**APZ42_024508, Histone H1.0-like protein in Daphnia magna**

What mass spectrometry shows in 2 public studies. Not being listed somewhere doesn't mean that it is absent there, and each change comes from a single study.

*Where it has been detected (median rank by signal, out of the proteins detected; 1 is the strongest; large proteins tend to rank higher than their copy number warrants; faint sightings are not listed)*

  gut [#250 of 5000 (1 study)]
  whole body [#240 of 4400 (1 study)]
  whole organism [#450 of 2300 (1 study)]